## Zebrafish lens nucleus compared with lens cortex

Lens fiber cells are laid down throughout life, so the outer cortex holds young, still-differentiating cells while the central nucleus holds old cells that have degraded their organelles and no longer renew their proteins. Lenses of adult wild-type AB zebrafish were split into these two regions by centrifugation, and each region was profiled by label-free diaPASEF mass spectrometry. The comparison therefore reflects fiber-cell age and differentiation within the same lenses.

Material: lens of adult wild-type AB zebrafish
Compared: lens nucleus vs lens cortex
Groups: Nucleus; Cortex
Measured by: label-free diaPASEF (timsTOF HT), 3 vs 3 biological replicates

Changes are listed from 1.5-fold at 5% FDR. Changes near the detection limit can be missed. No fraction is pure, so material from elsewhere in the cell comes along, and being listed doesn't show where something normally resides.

Of 1490 proteins tested, 170 were higher and 65 lower in “Nucleus” than in “Cortex”.

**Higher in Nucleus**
gene name	accession	protein name	fold	same direction in
crygm2d8	Q6DGX6	Crystallin gamma EM2-8	74-fold	3/3
crygm2d7	Q15I82	Crystallin gamma EM2-7	61-fold	3/3
crygm2d13	Q6DH12	Crystallin, gamma M2d13	53-fold	3/3
crygm2d12	A7E2K7	Crystallin, gamma M2d12	27-fold	3/3
lim2.4	Q1L960	Lens intrinsic membrane protein 2.4	11-fold	3/3
crygmxl2	Q4VBU2	Crystallin, gamma MX,-like 2	9.6-fold	3/3
lim2.3	Q6DGY5	Lens intrinsic membrane protein 2.3	8.2-fold	3/3
crygm2f	A8KBB6	Crystallin, gamma M2f	6.5-fold	3/3
ankhb	P58368	Progressive ankylosis protein homolog B	6.3-fold	3/3
mipa	Q6DEI6	Aquaporin-0a	6-fold	3/3
gja8b	Q503J6	Gap junction protein	5.8-fold	3/3
mipb	Q4ZJI3	Lens fiber major intrinsic protein	5.2-fold	3/3
si:dkey-57a22.15	B0UYP0	Gamma-crystallin A	5.1-fold	3/3
enpp6	Q5BKW7	Glycerophosphocholine cholinephosphodiesterase ENPP6	4.8-fold	3/3
lim2.5	Q5BKW4	Lens intrinsic membrane protein 2.5	4.6-fold	3/3
zmp:0000000625	A0A8M1RIF4	Cadherin-2-like	4.6-fold	3/3
cadm3	A0A8M3B7X3	Cell adhesion molecule 3 isoform X1	4.5-fold	3/3
gja3	Q8JFD2	Gap junction protein	4.5-fold	3/3
slc16a1b	Q7ZUL1	Monocarboxylate transporter 1	4.4-fold	3/3
crygm2e	A0A8N7TEM3	Gamma-crystallin M2	4.4-fold	3/3
atp8a2	A0A8M9PQZ5	Phospholipid-transporting ATPase	4.2-fold	3/3
nrcamb	A0A8M9PV37	Neuronal cell adhesion molecule	4.2-fold	3/3
misp	A0A0R4IHS7	Mitotic interactor and substrate of PLK1 isoform X1	4.2-fold	3/3
ncstn	Q5XLR3	Nicastrin	4.2-fold	3/3
slc20a1b	Q6PFM1	Sodium-dependent phosphate transporter 1-B	4.1-fold	3/3
oat	F8W5L3	Ornithine aminotransferase	4.1-fold	3/3
lctlb	A0A286Y8V0	Lactase-like b	3.9-fold	3/3
tmem47	Q6PFT6	Transmembrane protein 47	3.9-fold	3/3
arvcfb	A0A8M3ASI2	Armadillo repeat protein deleted in velo-cardio-facial syndrome isoform X1	3.9-fold	3/3
cav1	Q6YLH9	Caveolin	3.9-fold	3/3
prx	A0A8M6YUC8	Periaxin isoform X1	3.9-fold	3/3
fam234a	A0A8M1PZ20	Family with sequence similarity 234 member A	3.8-fold	3/3
rac1b	Q29RC5	Ras-related C3 botulinum toxin substrate 1	3.8-fold	3/3
dhrs12	Q0D284	Dehydrogenase/reductase SDR family member 12	3.5-fold	3/3
pip5kl1	A0A8M9Q466	Phosphatidylinositol 4-phosphate 5-kinase-like protein 1 isoform X1	3.4-fold	3/3
lctla	A0A8M9QBT7	Lactase-like isoform X1	3.4-fold	3/3
gfap	Q58EE9	Glial fibrillary acidic protein	3.4-fold	3/3
gna11b	Q5RKP9	Guanine nucleotide-binding protein subunit alpha	3.3-fold	3/3
bfsp1	A0A8N7UVS8	Filensin	3.3-fold	3/3
palm1a	A0A8M2B2U8	Paralemmin-1	3.3-fold	3/3
ephx1	Q7ZVB4	Epoxide hydrolase	3.2-fold	3/3
si:dkey-177p2.18	A0A8M9PTB0	Phospholipase B1, membrane-associated	3.2-fold	3/3
ank3a	A0A8M3AR97	Ankyrin-3 isoform X1	3.2-fold	3/3
hsdl1	A5WWC6	Inactive hydroxysteroid dehydrogenase-like protein 1	3.2-fold	3/3
lenep	A0A8M1P644	Lens epithelial cell protein LEP503	3.1-fold	3/3
ctnnd1	A0A8M9Q686	Catenin delta-1 isoform X1	3.1-fold	3/3
rac3b	A9JRY8	Rac family small GTPase 3b	3.1-fold	3/3
cmtm7	F1RD97	CKLF-like MARVEL transmembrane domain-containing 7	3.1-fold	3/3
hexb	A0A8M3B2G3	Beta-hexosaminidase	3.1-fold	3/3
cdh2	Q90275	Cadherin-2	3.1-fold	3/3
vim	Q9YHX5	Vimentin	3.1-fold	3/3
atp2b1a	A0A8M9Q5T9	Calcium-transporting ATPase	3-fold	3/3
stom	A0A0R4IGK4	Erythrocyte band 7 integral membrane protein isoform X1	3-fold	3/3
arf6b	Q6P2U5	ADP-ribosylation factor 6	3-fold	3/3
bfsp2	A0A286YA92	Beaded filament structural protein 2, phakinin	3-fold	3/3
lim2.2	Q45RH2	Lens intrinsic membrane protein 2.2	3-fold	3/3
flot1b	Q6TH07	Flotillin	3-fold	3/3
aida	Q6PBN2	Axin interactor, dorsalization-associated protein	3-fold	3/3
nrcama	A0A8M2BC02	Neuronal cell adhesion molecule isoform X1	2.9-fold	3/3
hspe1	Q6IQI7	10 kDa heat shock protein, mitochondrial isoform 1	2.8-fold	3/3
gnb1	Q6PH57	Guanine nucleotide-binding protein G(I)/G(S)/G(T) subunit beta-1	2.8-fold	3/3
crybgx	Q45FX8	BetagammaX-crystallin	2.8-fold	3/3
gltp	A2BG43	Glycolipid transfer protein	2.7-fold	3/3
gnas	A0A8M1PZ01	Guanine nucleotide-binding protein G(s) subunit alpha	2.7-fold	3/3
si:ch211-132g1.3	A0A8M9QDC4	Uncharacterized protein si:ch211-132g1.3 isoform X3	2.7-fold	3/3
plcd1b	A0A8M2BAJ8	Phosphoinositide phospholipase C	2.7-fold	3/3
tmod4	Q9PUQ6	Sk-tropomodulin	2.7-fold	3/3
gnai1	Q7T3D3	Guanine nucleotide-binding protein G(i) subunit alpha-1	2.7-fold	3/3
viml	Q6PBS2	Vimentin like	2.7-fold	3/3
plecb	A0A8M9PDC8	Plectin isoform X1	2.6-fold	3/3
rap2b	Q7SY59	small monomeric GTPase	2.6-fold	3/3
cdc42l	Q7ZUQ1	Cell division control protein 42 homolog	2.6-fold	3/3
cavin2b	F1R665	Caveolae-associated protein 2b	2.6-fold	3/3
gnai3	A9JTC8	Guanine nucleotide-binding protein G(i) subunit alpha-3	2.6-fold	3/3
gphna	A0A8M9PE84	Gephyrin isoform X1	2.6-fold	2/2
ctnna1	Q9PVF8	Catenin alpha-1	2.5-fold	3/3
ptpra	F1QE38	Receptor-type tyrosine-protein phosphatase alpha	2.5-fold	3/3
ralab	Q5U3A3	small monomeric GTPase	2.5-fold	3/3
pkp3b	F1QWE6	Plakophilin 3b	2.5-fold	3/3
aldh2.2	Q6TH48	Aldehyde dehydrogenase, mitochondrial	2.4-fold	3/3
gnai2a	Q6TNT8	Guanine nucleotide-binding protein G(i) subunit alpha-2	2.4-fold	3/3
rab39ba	A1A5H9	RAB39B, member RAS oncogene family	2.4-fold	3/3
ablim1b	A0A8M3BE44	Actin-binding LIM protein 1 isoform X1	2.4-fold	3/3
nt5c2b	A0A8M9PH62	Cytosolic purine 5'-nucleotidase	2.4-fold	3/3
pdlim2	A0A8M3AVD9	PDZ and LIM domain protein 2	2.4-fold	3/3
tmod2	Q66I39	Tropomodulin-2	2.4-fold	3/3
slmapa	A0A2R8QQ99	Sarcolemma-associated protein a	2.3-fold	3/3
crygm4	Q5XTN5	Crystallin, gamma M4	2.3-fold	3/3
tdh2	A5PLC4	Uncharacterized protein LOC556781	2.3-fold	3/3
tjp1a	A0A8M3BB23	Tight junction protein ZO-1 isoform X1	2.3-fold	3/3
lgals3b	Q32PT4	Galectin	2.3-fold	3/3
add1	A0A8M9PQG8	Alpha-adducin isoform X1	2.3-fold	3/3
casp7	Q503H4	Caspase 7, apoptosis-related cysteine peptidase	2.3-fold	3/3
dysf	A0A8M9QH25	Dysferlin isoform X1	2.3-fold	3/3
sptbn2	F1QXB0	Spectrin beta chain	2.3-fold	3/3
hmgn3	E9QH74	High mobility group nucleosome-binding domain-containing protein 3	2.2-fold	3/3
cs	Q7ZVY5	Citrate synthase, mitochondrial	2.2-fold	3/3
myo1b	A0A8M2BG11	Unconventional myosin-Ib isoform X1	2.2-fold	3/3
rhoab	Q6DHM9	Rho-related GTP-binding protein RhoA-B	2.2-fold	3/3
zgc:112285	Q4V9I6	Uncharacterized protein LOC561476 precursor	2.2-fold	3/3
cryba1b	Q6DGY4	Crystallin, beta A1b	2.2-fold	3/3
dnase1l1l	Q6DH05	Deoxyribonuclease	2.2-fold	3/3
lgals3a	A0A8N7UTJ9	Galectin	2.2-fold	3/3
Ctnna2	B7ZC77	Catenin alpha-2	2.2-fold	3/3
gnao1a	F8W442	Guanine nucleotide-binding protein G(o) subunit alpha	2.2-fold	3/3
wu:fi46h04	A0A8M9P2V3	Band 4.1-like protein 2	2.2-fold	3/3
pleca	A0A8M9PRN8	Plectin isoform X1	2.2-fold	3/3
jupa	Q9PVF7	Junction plakoglobin a	2.2-fold	3/3
nlrc3l	A0A0R4IY81	NLR family CARD domain-containing protein 3-like isoform X1	2.2-fold	2/2
ralba	Q6DC92	small monomeric GTPase	2.1-fold	2/2
gsr	A0A8M6Z2M1	Glutathione reductase	2.1-fold	3/3
add3a	A0A2R8Q5P5	Adducin 3 (gamma) a	2.1-fold	3/3
cyb5r3	Q6NYE6	NADH-cytochrome b5 reductase	2.1-fold	3/3
rtn3	A0A8M9PNQ3	Reticulon	2.1-fold	3/3
lrrc57	Q6DHL5	Leucine-rich repeat-containing protein 57	2.1-fold	3/3
hmox2b	E7F079	heme oxygenase (biliverdin-producing)	2.1-fold	3/3
zgc:153846	Q0D276	Uncharacterized protein LOC767711	2.1-fold	3/3
dock1	A8E1V6	Dedicator of cytokinesis 1	2.1-fold	3/3
gba2	E7F5W0	Non-lysosomal glucosylceramidase	2-fold	3/3
ctnnb1	F1QGH7	Catenin beta-1	2-fold	3/3
arl1	Q6DGK1	ADP-ribosylation factor-like protein 1	2-fold	3/3
nipsnap3a	F1QWR0	Nipsnap homolog 3A (C. elegans)	2-fold	3/3
gna11a	A0A0R4IEQ0	Guanine nucleotide-binding protein subunit alpha	2-fold	3/3
rab5c	Q7ZVP2	small monomeric GTPase	2-fold	3/3
pacsin2	A0A0R4IHF0	Protein kinase C and casein kinase substrate in neurons 2	2-fold	3/3
immt	Q6PFS4	MICOS complex subunit MIC60	2-fold	3/3
cyb5r1	Q7ZVF8	NADH-cytochrome b5 reductase	2-fold	3/3
pithd1	Q6NYX8	PITH domain-containing protein 1	2-fold	3/3
nras	P79737	GTPase NRas	2-fold	3/3
otc	E9QHD9	ornithine carbamoyltransferase	2-fold	3/3
sacm1la	A4VCH0	Phosphatidylinositol-3-phosphatase SAC1-A	2-fold	3/3
sptbn1	A0A8M3BDW6	Spectrin beta chain	2-fold	3/3
ptrhd1	Q5RIN6	peptidyl-tRNA hydrolase	1.9-fold	3/3
atp5pd	Q6PC77	ATP synthase subunit d, mitochondrial	1.9-fold	3/3
dspb	A0A8M9PQ61	Desmoplakin-B	1.9-fold	3/3
wbp2	F1QJX3	WW domain-binding protein 2	1.9-fold	3/3
slc2a1b	F1R0Q1	Solute carrier family 2 member 1b	1.9-fold	3/3
lrrc1	Q5BL36	Leucine-rich repeat-containing protein 1	1.9-fold	3/3
got2b	Q7ZWF5	Aspartate aminotransferase	1.9-fold	3/3
dtd1	F1QGC8	D-aminoacyl-tRNA deacylase 1	1.9-fold	3/3
arf4b	Q566Z9	ADP-ribosylation factor	1.8-fold	3/3
ahnak	F1QZ50	AHNAK nucleoprotein	1.8-fold	3/3
rtn4a	Q4G5W2	Reticulon	1.8-fold	3/3
tsg101a	Q6IQ70	Tumor susceptibility gene 101	1.8-fold	3/3
tmed9	Q561X2	Tmed9 protein	1.8-fold	3/3
ephb2b	A2CEJ3	receptor protein-tyrosine kinase	1.8-fold	3/3
ppib	Q6PBW4	Peptidyl-prolyl cis-trans isomerase	1.8-fold	3/3
crybb1l3	A7E2I4	Crystallin, beta B1, like 3	1.8-fold	3/3
sptan1	A0A8M9PQF2	Spectrin alpha chain, non-erythrocytic 1 isoform X2	1.8-fold	3/3
arpc5b	Q7ZWH4	Actin-related protein 2/3 complex subunit 5	1.7-fold	3/3
rhebl1	Q08CD8	GTP-binding protein Rheb-like	1.7-fold	3/3
dspa	A0A8M2BID5	Desmoplakin-A	1.7-fold	3/3
arpc5la	Q6P0D3	Actin-related protein 2/3 complex subunit 5	1.7-fold	3/3
pdcd6	Q7T3D5	Programmed cell death 6	1.7-fold	3/3
aldh2.1	Q7SXU3	Aldehyde dehydrogenase, mitochondrial	1.7-fold	3/3
rab10	Q6DGV5	Ras-related protein Rab-10	1.7-fold	3/3
rab5b	Q6NYD6	RAB5B, member RAS oncogene family	1.7-fold	3/3
actr3	Q6PUQ3	Actin-related protein 3	1.7-fold	3/3
jupb	A0A8M9PS81	Junction plakoglobin	1.7-fold	3/3
arf4a	Q6DC20	ADP-ribosylation factor	1.7-fold	3/3
cyfip1	Q90YM8	Cytoplasmic FMR1-interacting protein 1 homolog	1.7-fold	3/3
cope	Q5U3E8	Coatomer subunit epsilon	1.7-fold	3/3
nckap1	B0S6R1	Nck-associated protein 1	1.7-fold	3/3
mlec	A9C3P0	Malectin	1.7-fold	3/3
me2	A5PN55	Malic enzyme	1.6-fold	3/3
coro1cb	A0A8M9QEN6	Coronin	1.6-fold	3/3
arpc2	Q6P2T5	Arp2/3 complex 34 kDa subunit	1.6-fold	3/3
arpc3	Q6ZM62	Actin-related protein 2/3 complex subunit 3	1.6-fold	3/3
actn1	A0A8M2B3U1	Alpha-actinin-1	1.6-fold	3/3
flncb	A0A8M9PHR9	Filamin C, gamma b (actin-binding protein 280)	1.6-fold	3/3

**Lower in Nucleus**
symbol	accession	protein name	fold	same direction in
ppm1aa	A0A8M9Q9J2	Protein phosphatase 1A	5.7-fold	3/3
gclm	A0A8M3AUZ9	GCS light chain	4.8-fold	3/3
mdkb	Q9DDG2	Midkine	4.1-fold	3/3
rps8	P62247	Small ribosomal subunit protein eS8	3.9-fold	3/3
nat16	E7FET0	N-acetyltransferase 16	3.7-fold	3/3
rpl36	Q6Q415	Large ribosomal subunit protein eL36	3.1-fold	3/3
rpl8	Q6P0V6	Large ribosomal subunit protein uL2	3.1-fold	3/3
rpl26	Q7SXA1	Large ribosomal subunit protein uL24	2.9-fold	3/3
rpl34	Q7ZWJ7	Large ribosomal subunit protein eL34	2.8-fold	3/3
rpl27a	Q6P2M0	Large ribosomal subunit protein uL15	2.8-fold	3/3
rpl13	Q90Z10	Large ribosomal subunit protein eL13	2.7-fold	3/3
rpl10	Q7ZV96	Large ribosomal subunit protein uL16	2.7-fold	3/3
rps26l	Q6PBZ2	40S ribosomal protein S26	2.6-fold	3/3
rpl31	Q24JV3	Large ribosomal subunit protein eL31	2.6-fold	3/3
aclya	Q6DG67	ATP-citrate synthase	2.5-fold	3/3
mdka	Q9W767	Midkine	2.4-fold	3/3
rps23	A8KB78	Small ribosomal subunit protein uS12	2.4-fold	3/3
zgc:171772	A7YY10	60S ribosomal protein L37a	2.3-fold	3/3
rps6	Q6DHL6	40S ribosomal protein S6	2.2-fold	3/3
rpl7a	Q6PBZ1	60S ribosomal protein L7a	2.2-fold	3/3
gstp1.2	Q9DDU5	Glutathione S-transferase	2.2-fold	3/3
faua	F1RA98	FAU ubiquitin-like and ribosomal protein S30 fusion b	2.1-fold	3/3
aldh16a1	F1QGP1	Aldehyde dehydrogenase 16 family, member A1	2.1-fold	3/3
si:dkey-164f24.2	A0A286Y8V3	Si:dkey-164f24.2	2-fold	3/3
eno1a	A0A2R8Q1X2	phosphopyruvate hydratase	2-fold	3/3
selenbp1	Q6PHD9	Methanethiol oxidase	2-fold	2/2
rpl7	Q6Q417	Large ribosomal subunit protein uL30	2-fold	3/3
smyd5	F1RET2	Protein-lysine N-trimethyltransferase SMYD5	2-fold	2/2
rpl28	F1QFV6	Large ribosomal subunit protein eL28	1.9-fold	3/3
kynu	A0A0R4IQY2	Kynureninase	1.9-fold	2/2
fnta	A1L1V1	Protein farnesyltransferase/geranylgeranyltransferase type-1 subunit alpha	1.9-fold	3/3
aldob	Q8JH71	Fructose-bisphosphate aldolase B	1.9-fold	3/3
psmd4b	Q561Y1	26S proteasome non-ATPase regulatory subunit 4	1.9-fold	3/3
eif5a2	Q7ZUP4	Eukaryotic translation initiation factor 5A	1.9-fold	3/3
phgdh	F1QEY8	D-3-phosphoglycerate dehydrogenase	1.9-fold	3/3
rps2	Q6NWC3	Small ribosomal subunit protein uS5	1.9-fold	3/3
rps19	Q6PBW7	Small ribosomal subunit protein eS19	1.9-fold	3/3
rpl14	Q6DRN7	Large ribosomal subunit protein eL14	1.9-fold	3/3
eif3g	Q6DRC4	Eukaryotic translation initiation factor 3 subunit G	1.8-fold	3/3
zgc:114188	Q5BJA1	Small ribosomal subunit protein eS17	1.8-fold	3/3
purab	A0A0R4I9N0	Purine-rich element-binding protein Ab	1.8-fold	3/3
rpl32	Q24JV1	60S ribosomal protein L32	1.8-fold	3/3
capn2a	Q5BLH5	Calpain-2 catalytic subunit	1.8-fold	3/3
gstr	Q1L907	glutathione transferase	1.8-fold	3/3
rpl3	Q6Q418	Large ribosomal subunit protein uL3	1.8-fold	3/3
ppa1b	Q568N9	inorganic diphosphatase	1.8-fold	3/3
pa2g4b	Q6PHD8	Proliferation-associated 2G4, b	1.7-fold	3/3
mat1a	Q7ZW04	S-adenosylmethionine synthase	1.7-fold	3/3
gsna	A0A8M9P366	Gelsolin	1.7-fold	3/3
serpinh1a	A8WFU6	Serpin H1	1.7-fold	3/3
rpl6	Q567N5	Large ribosomal subunit protein eL6	1.7-fold	3/3
rps7	P62084	Small ribosomal subunit protein eS7	1.7-fold	3/3
rbbp9	Q1MT41	Hydrolase RBBP9	1.7-fold	3/3
rps9	Q6P5M3	Small ribosomal subunit protein uS4	1.7-fold	3/3
rps3a	Q6PBY1	Small ribosomal subunit protein eS1	1.7-fold	3/3
rpl4	Q7ZW95	Ribosomal protein L4	1.7-fold	3/3
gclc	Q6NV35	Glutamate--cysteine ligase	1.6-fold	3/3
capn1a	B8A6G0	Calpain 1, (mu/I) large subunit a	1.6-fold	3/3
rpl35a	Q6DGM0	Large ribosomal subunit protein eL33	1.6-fold	3/3
psmc6	Q6DRD2	26S protease regulatory subunit 10B	1.6-fold	3/3
pkma	A0A0R4IGP6	Pyruvate kinase	1.6-fold	3/3
usp5	Q1MT86	Ubiquitin carboxyl-terminal hydrolase	1.6-fold	3/3
aldoaa	Q803Q7	Fructose-bisphosphate aldolase	1.6-fold	3/3
sncga	Q568R9	Gamma-synuclein	1.5-fold	3/3
pfklb	A0A0R4ID68	ATP-dependent 6-phosphofructokinase	1.5-fold	3/3

Proteins higher in the nucleus include several gamma-M2 crystallins, lens intrinsic membrane proteins (lim2.3, lim2.4, lim2.5), aquaporin-0 and the connexins gja8b and gja3, which are components of mature fiber-cell membranes and the lens microcirculation. Many ribosomal proteins are lower in the nucleus, consistent with the loss of the translation machinery as fiber cells mature, as are glutathione-related enzymes (gclc, gclm, gstp1.2). Because nuclear proteins were largely made early in life, some crystallin differences may reflect the developmental timing of their expression, not changes in aging cells.